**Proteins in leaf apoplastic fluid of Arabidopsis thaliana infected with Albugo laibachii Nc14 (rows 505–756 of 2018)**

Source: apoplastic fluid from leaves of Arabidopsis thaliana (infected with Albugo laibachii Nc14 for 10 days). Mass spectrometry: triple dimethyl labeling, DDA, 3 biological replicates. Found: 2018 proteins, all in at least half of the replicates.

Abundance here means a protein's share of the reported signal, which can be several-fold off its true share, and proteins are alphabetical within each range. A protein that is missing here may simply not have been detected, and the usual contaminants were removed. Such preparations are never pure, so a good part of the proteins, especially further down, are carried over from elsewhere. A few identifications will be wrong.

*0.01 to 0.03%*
AAO (L-ascorbate oxidase) — known location: secreted
ACX4 (Acyl-coenzyme A oxidase 4, peroxisomal) — known location: glyoxysome and peroxisome
AHA1 (ATPase 1, plasma membrane-type) — known location: cell membrane
AIG2LB (AIG2-like protein B) — known location: cell membrane
ALDH10A8 (Aminoaldehyde dehydrogenase ALDH10A8, chloroplastic) — known location: cytoplasm and plastid
ALDH5F1 (Succinate-semialdehyde dehydrogenase, mitochondrial) — known location: mitochondrion
AlNc14C107G6255 (histone H) from Albugo laibachii
AlNc14C239G9446 (splicing f) from Albugo laibachii
AlNc14C26G2557 (conserved h) from Albugo laibachii
AMI1 (Amidase 1) — known location: cytoplasm and nucleus
ANN1 (Annexin D1) — known location: cytoplasm and cytosol
APP2 (Aminopeptidase P2) — known location: plastid and chloroplast
APXS (L-ascorbate peroxidase S, chloroplastic/mitochondrial) — known location: mitochondrion and plastid
ARPN (Basic blue protein) — known location: secreted and extracellular space
ASP3 (Aspartate aminotransferase 3, chloroplastic) — known location: plastid and chloroplast
At1g02360 (At1g02360)
At1g07750 (At1g07750/F24B9_13)
At1g27020 (Plant/protein)
At1g50380 (Prolyl endopeptidase)
At1g54790 (GDSL esterase/lipase At1g54790) — known location: secreted
At1g76140 (Prolyl oligopeptidase family protein)
At2g20420 (Succinate--CoA ligase [ADP-forming] subunit beta, mitochondrial) — known location: mitochondrion
At2g37500 (Arginine biosynthesis bifunctional protein ArgJ, chloroplastic) — known location: plastid and chloroplast
At2g40600 (Appr-1-p processing enzyme family protein)
At2g43580 (Endochitinase At2g43580)
At3g06770 (Pectin lyase-like superfamily protein)
At3g13560 (Glucan endo-1,3-beta-glucosidase 4) — known location: cell membrane
At3g61260 (Uncharacterized protein At3g61260) — known location: cell membrane
At4g17830 (Acetylornithine deacetylase)
At4g18970 (GDSL esterase/lipase At4g18970) — known location: secreted
At5g16400 (Thioredoxin F2, chloroplastic) — known location: plastid and chloroplast
At5g16450 (Putative 4-hydroxy-4-methyl-2-oxoglutarate aldolase 2)
At5g19240 (Uncharacterized GPI-anchored protein At5g19240) — known location: cell membrane
At5g26280 (AT5g26280/T19G15_130)
At5g28840 (GDP-mannose 3,5-epimerase)
At5g41870 (At5g41870)
At5g42100 (Glucan endo-1,3-beta-glucosidase 10) — known location: cell membrane and cell junction
At5g43570 (Serine protease inhibitor, potato inhibitor I-type family protein)
At5g44390 (Berberine bridge enzyme-like 25) — known location: secreted and cell wall
At5g58090 (Glucan endo-1,3-beta-glucosidase 6) — known location: cell membrane
At5g66150 (Probable alpha-mannosidase At5g66150) — known location: vacuole
At5g67130 (PI-PLC X domain-containing protein At5g67130) — known location: cell membrane
ATHX (Thioredoxin X, chloroplastic) — known location: plastid and chloroplast
ATPA (ATP synthase subunit alpha, mitochondrial) — known location: mitochondrion
BCAT3 (Branched-chain-amino-acid aminotransferase 3, chloroplastic) — known location: plastid and chloroplast
BXL3 (Beta-D-xylosidase 3) — known location: secreted and extracellular space
CAD9 (Probable cinnamyl alcohol dehydrogenase 9)
CCaP1 (Cytosolic calcium-binding protein 1) — known location: cytoplasm and cytosol
CCI10223.1 (unnamed protein product) from Albugo laibachii
CCI41189.1 (unnamed protein product) from Albugo laibachii
CCI41910.1 (unnamed protein product) from Albugo laibachii
CCI43040.1 (unnamed protein product) from Albugo laibachii
CCI43261.1 (unnamed protein product) from Albugo laibachii
CCI44546.1 (unnamed protein product) from Albugo laibachii
CCI45572.1 (unnamed protein product) from Albugo laibachii
CCI45681.1 (unnamed protein product) from Albugo laibachii
CCI46289.1 (unnamed protein product) from Albugo laibachii
CCI46961.1 (unnamed protein product) from Albugo laibachii
CCI48161.1 (unnamed protein product) from Albugo laibachii
CCOAOMT1 (Caffeoyl-CoA O-methyltransferase 1)
CHI-B (Basic endochitinase B) — known location: vacuole
CLPC1/CLPC2 (Chaperone protein ClpC1, chloroplastic) — known location: plastid and chloroplast
CLPT1 (ATP-dependent Clp protease ATP-binding subunit CLPT1, chloroplastic) — known location: plastid and chloroplast
CML27 (Probable calcium-binding protein CML27)
CPEFG (Elongation factor G, chloroplastic) — known location: plastid and chloroplast
CuAOgamma1 (Amine oxidase [copper-containing] gamma 1) — known location: secreted and extracellular space
CWINV3 (Beta-fructofuranosidase, insoluble isoenzyme CWINV3) — known location: secreted and extracellular space
CXE12 (Probable carboxylesterase 12)
CYP37 (Peptidyl-prolyl cis-trans isomerase CYP37, chloroplastic) — known location: plastid and chloroplast
DBP (Remorin)
DIR11 (Dirigent protein 11) — known location: secreted and extracellular space
E1 ALPHA (Pyruvate dehydrogenase E1 component subunit alpha-1, mitochondrial) — known location: mitochondrion
EBP1 (ERBB-3 BINDING PROTEIN 1) — known location: nucleus
EGC2 (EG45-like domain containing protein 2) — known location: secreted
EXL2 (Protein EXORDIUM-like 2) — known location: secreted and extracellular space
F13I12.120 (Thylakoid soluble phosphoprotein)
F15G16.210 (Eukaryotic aspartyl protease family protein)
F2A19.90 (Pectin lyase-like superfamily protein)
F5K20_280 (At3g53980)
FAH (Fumarylacetoacetase)
FAHD1 (Oxaloacetate tautomerase FAHD1, mitochondrial) — known location: mitochondrion
FBA3 (Fructose-bisphosphate aldolase 3, chloroplastic) — known location: plastid and chloroplast
FDH1 (Formate dehydrogenase, chloroplastic/mitochondrial) — known location: mitochondrion and plastid
FQR1/At4g27270 (NAD(P)H dehydrogenase (quinone) FQR1) — known location: cell membrane
FUM1 (Fumarate hydratase 1, mitochondrial) — known location: mitochondrion
GAPA2 (Glyceraldehyde-3-phosphate dehydrogenase GAPA2, chloroplastic) — known location: plastid and chloroplast
GGAT2 (Glutamate--glyoxylate aminotransferase 2) — known location: peroxisome
GGH2 (Gamma-glutamyl hydrolase 2) — known location: vacuole and secreted
GLB1 (Nitrogen regulatory protein P-II homolog) — known location: plastid and chloroplast
GLN1-2 (Glutamine synthetase cytosolic isozyme 1-2) — known location: cytoplasm
GLO2 (Glycolate oxidase 2) — known location: peroxisome
GLX2-4 (Probable hydroxyacylglutathione hydrolase 2, chloroplastic) — known location: plastid and chloroplast
GSTF6 (Glutathione S-transferase F6) — known location: cytoplasm and cytosol
GULLO6/GULLO5 (Probable L-gulonolactone oxidase 6)
GWD1 (Alpha-glucan water dikinase 1, chloroplastic) — known location: plastid and chloroplast
HEL (Hevein-like preproprotein) — known location: vacuole
HEMB1 (Delta-aminolevulinic acid dehydratase 1, chloroplastic) — known location: plastid and chloroplast
HEME1 (Uroporphyrinogen decarboxylase 1, chloroplastic) — known location: plastid and chloroplast
HIPL2 (HIPL2 protein) — known location: cell membrane
HSP70-3 (Heat shock 70 kDa protein 3) — known location: cytoplasm and nucleus
IMDH1 (3-isopropylmalate dehydrogenase 1, chloroplastic) — known location: plastid and chloroplast
IMDH2 (3-isopropylmalate dehydrogenase 2, chloroplastic) — known location: plastid and chloroplast
JAL34 (Jacalin-related lectin 34)
JAL35 (Jacalin-related lectin 35)
JAL5 (Jacalin-related lectin 5)
K1F13.27 (CAP (Cysteine-rich secretory proteins, Antigen 5, and Pathogenesis-related 1 protein) superfamily protein)
MEE23 (Monolignol oxidoreductase AtBBE-like 15) — known location: secreted and cell wall
MES3 (Methylesterase 3)
METK4 (S-adenosylmethionine synthase 4) — known location: cytoplasm
MMI9.18 (Plant invertase/pectin methylesterase inhibitor superfamily protein)
MRI1.6 (At5g57700)
MSD1 (Superoxide dismutase [Mn] 1, mitochondrial) — known location: mitochondrion
MSR4 (Peptide methionine sulfoxide reductase A4, chloroplastic) — known location: plastid and chloroplast
NAD-ME2 (NAD-dependent malic enzyme 2, mitochondrial) — known location: mitochondrion
NAGLU (Alpha-N-acetylglucosaminidase)
NCER2 (Neutral ceramidase 2) — known location: secreted and endoplasmic reticulum
NTF2B (Nuclear transport factor 2B) — known location: cytoplasm and nucleus
PAA1 (Proteasome subunit alpha type-6-A) — known location: cytoplasm and nucleus
PAB2 (Polyadenylate-binding protein 2) — known location: cytoplasm and nucleus
PAP12 (Fe(3+)-Zn(2+) purple acid phosphatase 12) — known location: secreted
PBB2 (Proteasome subunit beta type-7-B) — known location: cytoplasm and nucleus
PBC1/PBC2 (Proteasome subunit beta type-3-A) — known location: cytoplasm and nucleus
PDIL1-2 (Protein disulfide isomerase-like 1-2) — known location: endoplasmic reticulum
PER12 (Peroxidase 12) — known location: secreted and vacuole
PER17 (Peroxidase 17) — known location: secreted and vacuole
PER21 (Peroxidase 21)
PER31 (Peroxidase 31) — known location: secreted
petC (Cytochrome b6-f complex iron-sulfur subunit, chloroplastic) — known location: plastid and chloroplast
PGD1 (6-phosphogluconate dehydrogenase, decarboxylating 1, chloroplastic) — known location: plastid and chloroplast
PGMP (Phosphoglucomutase, chloroplastic) — known location: plastid and chloroplast
PHS1 (Alpha-glucan phosphorylase 1) — known location: plastid and chloroplast
PIP (Proline iminopeptidase) — known location: cytoplasm
PLDALPHA1 (Phospholipase D alpha 1) — known location: cytoplasm and cell membrane
PME12 (Probable pectinesterase/pectinesterase inhibitor 12) — known location: secreted and cell wall
PME34 (Probable pectinesterase/pectinesterase inhibitor 34) — known location: membrane
PME61 (Probable pectinesterase/pectinesterase inhibitor 61) — known location: membrane
PPC1 (Phosphoenolpyruvate carboxylase 1) — known location: cytoplasm
PSAE1 (Photosystem I reaction center subunit IV A, chloroplastic) — known location: plastid and chloroplast
psbB (Photosystem II CP47 reaction center protein) — known location: plastid and chloroplast
PSBO1 (Oxygen-evolving enhancer protein 1-1, chloroplastic) — known location: plastid and chloroplast
PXM16 (Insulin-degrading enzyme-like 1, peroxisomal) — known location: peroxisome
RD29A (Low-temperature-induced 78 kDa protein) — known location: cytoplasm
RDL2 (Probable cysteine protease RDL2)
RFNR1 (Ferredoxin--NADP reductase, root isozyme 1, chloroplastic) — known location: plastid and chloroplast
RPL12C/RPL12A (Large ribosomal subunit protein bL12cx) — known location: plastid and chloroplast
RPL5A/RPL5B (Large ribosomal subunit protein uL18z) — known location: cytoplasm and nucleus
RPS14B/RPS14A (Small ribosomal subunit protein uS11y) — known location: cytoplasm
SBP1 (Selenium-binding protein 1)
SCPL11 (Serine carboxypeptidase-like 11) — known location: secreted
SCPL34 (Serine carboxypeptidase-like 34) — known location: secreted
T22N19_70 (Transaldolase)
T23J7.130 (Aldose 1-epimerase)
T7B11.13 (TolB protein-like protein)
TBL41 (Protein trichome birefringence-like 41) — known location: membrane
TIL (Temperature-induced lipocalin-1) — known location: cell membrane and cytoplasm
TL29 (Thylakoid lumenal 29 kDa protein, chloroplastic) — known location: plastid and chloroplast
TUBA6 (Tubulin alpha-6 chain) — known location: cytoplasm and cytoskeleton
TUBB4/TUBB9 (Tubulin beta-4 chain) — known location: cytoplasm and cytoskeleton
VHA-G1 (V-type proton ATPase subunit G1) — known location: cell membrane and vacuole
VLN3 (Villin-3) — known location: cytoplasm and cytoskeleton
VTC4 (Inositol-phosphate phosphatase)

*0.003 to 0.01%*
AARE (Acylamino-acid-releasing enzyme) — known location: cytoplasm and nucleus
ACS (Acetyl-coenzyme A synthetase, chloroplastic/glyoxysomal) — known location: plastid and chloroplast
ACX1 (Peroxisomal acyl-coenzyme A oxidase 1) — known location: peroxisome
AlNc14C187G8354 (GTPbinding) from Albugo laibachii
AlNc14C226G9215 (40S riboso) from Albugo laibachii
AlNc14C329G10672 (60S ribo) from Albugo laibachii
AlNc14C8G1020 (40S ribosom) from Albugo laibachii
AlNc14C9G1197 (unnamed pr) from Albugo laibachii
APG (GDSL esterase/lipase APG) — known location: secreted
ARGAH1 (Arginase 1, mitochondrial) — known location: mitochondrion
ARP1 (Large ribosomal subunit protein uL3z) — known location: cytoplasm
At1g19130 (RmlC-like jelly roll fold protein)
At1g43560 (Thioredoxin Y2, chloroplastic) — known location: plastid and chloroplast
At1g47710 (Serpin-ZX) — known location: secreted and extracellular space
At1g55265 (At1g55265)
At1g64760 (Glucan endo-1,3-beta-glucosidase 8) — known location: secreted and cell wall
At2g15780 (At2g15780/F19G14.22)
At2g20690 (Riboflavin synthase)
At2g44050 (6,7-dimethyl-8-ribityllumazine synthase, chloroplastic) — known location: plastid and chloroplast
At3g48460 (GDSL esterase/lipase At3g48460) — known location: secreted
At3g57790 (Pectin lyase-like superfamily protein)
At4g09670 (Uncharacterized oxidoreductase At4g09670)
At4g19880 (Glutathione S-transferase family protein)
At4g24780 (Probable pectate lyase 18)
At4g38220 (N-acyl-L-amino-acid amidohydrolase)
At5g19440 (At5g19440)
At5g44380 (Berberine bridge enzyme-like 24) — known location: secreted and cell wall
At5g63180 (Probable pectate lyase 22)
AVP1 (Pyrophosphate-energized vacuolar membrane proton pump 1) — known location: vacuole and endosome membrane
BGLU18 (Beta-D-glucopyranosyl abscisate beta-glucosidase) — known location: endoplasmic reticulum
CCI41081.1 (unnamed protein product) from Albugo laibachii
CCI42484.1 (unnamed protein product) from Albugo laibachii
CCI44194.1 (unnamed protein product) from Albugo laibachii
CCI44733.1 (unnamed protein product) from Albugo laibachii
CCI45040.1 (unnamed protein product) from Albugo laibachii
CCI50269.1 (unnamed protein product) from Albugo laibachii
CCI50425.1 (unnamed protein product) from Albugo laibachii
CHS (Chalcone synthase)
CLPT2 (ATP-dependent Clp protease ATP-binding subunit CLPT2, chloroplastic) — known location: plastid and chloroplast
CP12-1 (Calvin cycle protein CP12-1, chloroplastic) — known location: plastid and chloroplast
CP33 (RNA-binding protein CP33, chloroplastic) — known location: plastid and chloroplast
CYP19-1 (Peptidyl-prolyl cis-trans isomerase CYP19-1) — known location: cytoplasm
CYSC1 (Bifunctional L-3-cyanoalanine synthase/cysteine synthase C1, mitochondrial) — known location: mitochondrion
CYTB5-D (Cytochrome B5 isoform D) — known location: endoplasmic reticulum
F12F1.20 (Pyridoxal phosphate homeostasis protein)
F17A17.6 (thiohydroximate-O-sulfate sulfate/sulfur-lyase (nitrile-forming))
F18E5.200 (AT4g21580/F18E5_200)
F19F18.40 (Acetamidase/Formamidase family protein)
F1P2.110 (Alpha/beta-Hydrolases superfamily protein)
FOX5 (Berberine bridge enzyme-like 7) — known location: secreted and cell wall
GDH2 (Glutamate dehydrogenase 2) — known location: mitochondrion
GLP4 (Germin-like protein subfamily 2 member 1) — known location: secreted and extracellular space
GLT1 (Glutamate synthase 1 [NADH], chloroplastic) — known location: plastid and chloroplast
GLXI-LIKE (At5g57040)
GRF2 (14-3-3-like protein GF14 omega) — known location: nucleus and cytoplasm
GSA1 (Glutamate-1-semialdehyde 2,1-aminomutase 1, chloroplastic) — known location: plastid and chloroplast
GSTU5 (Glutathione S-transferase U5) — known location: cytoplasm and cytosol
HIPL1 (HIPL1 protein) — known location: cell membrane
HSP70-7 (Heat shock 70 kDa protein 7, chloroplastic) — known location: plastid and chloroplast
HSP90-2/HSP90-3/HSP90-4 (Heat shock protein 90-2) — known location: cytoplasm
ISA3 (Isoamylase 3, chloroplastic) — known location: plastid and chloroplast
KIN1 (Stress-induced protein KIN1)
LHCA3 (Photosystem I chlorophyll a/b-binding protein 3-1, chloroplastic) — known location: plastid and chloroplast
LOX2 (Lipoxygenase 2, chloroplastic) — known location: plastid and chloroplast
LTPG6 (Non-specific lipid transfer protein GPI-anchored 6) — known location: cell membrane
MDB19.5 (Alpha/beta-Hydrolases superfamily protein)
MES2 (Methylesterase 2)
NHL3 (NDR1/HIN1-like protein 3) — known location: cell membrane
OTC (Ornithine transcarbamylase, chloroplastic) — known location: plastid and chloroplast
PAE2 (Pectin acetylesterase 2) — known location: secreted and cell wall
PAE5 (Pectin acetylesterase 5) — known location: secreted and cell wall
PDH2 (Pyruvate dehydrogenase E1 component subunit beta-1, mitochondrial) — known location: mitochondrion
PDX11 (Pyridoxal 5'-phosphate synthase subunit PDX1.1) — known location: cytoplasm
PPD2 (PsbP domain-containing protein 2, chloroplastic) — known location: plastid and chloroplast
PUR5 (Phosphoribosylformylglycinamidine cyclo-ligase, chloroplastic) — known location: plastid and chloroplast
RFNR2 (Ferredoxin--NADP reductase, root isozyme 2, chloroplastic) — known location: plastid and chloroplast
RPL13B (Large ribosomal subunit protein eL13z) — known location: cytoplasm
RPL15B/RPL15A (Large ribosomal subunit protein eL15y)
RPS2C/RPS2D (Small ribosomal subunit protein uS5x)
RPS4A/RPS4D/RPS4B (Small ribosomal subunit protein eS4z) — known location: cytoplasm
RPSaA (Small ribosomal subunit protein uS2z) — known location: cytoplasm
SBT1.6 (Subtilisin-like protease SBT1.6)
SCPL33 (Serine carboxypeptidase-like 33) — known location: secreted
SCPL50 (Serine carboxypeptidase-like 50) — known location: secreted
SCPL7 (Serine carboxypeptidase-like 7) — known location: secreted
SUMO2 (Small ubiquitin-related modifier 2) — known location: nucleus and cytoplasm
TL17 (Thylakoid lumenal 17.4 kDa protein, chloroplastic) — known location: plastid and chloroplast
UEV1D (Ubiquitin-conjugating enzyme E2 variant 1D)
UXS3/UXS5/UXS6 (UDP-glucuronic acid decarboxylase 3) — known location: cytoplasm
VHA-C (V-type proton ATPase subunit C) — known location: vacuole
VLN2 (Villin-2) — known location: cytoplasm and cytoskeleton